Pleurotus ostreatus Protein MEMO1 (PLEOSDRAFT_1062711)

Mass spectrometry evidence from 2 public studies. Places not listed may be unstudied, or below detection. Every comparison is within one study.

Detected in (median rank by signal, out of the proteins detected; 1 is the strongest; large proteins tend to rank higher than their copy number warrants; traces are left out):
- cultured cells	#46 of 3500 (2 studies, 39 to 52)

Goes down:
- Pleurotus ostreatus mycelium grown in submerged culture | xylose only vs glucose only as carbon source | 1.7x (n=2)
- Pleurotus ostreatus mycelium grown in submerged culture | 30% glucose/70% xylose vs glucose only as carbon source | 1.6x (n=2)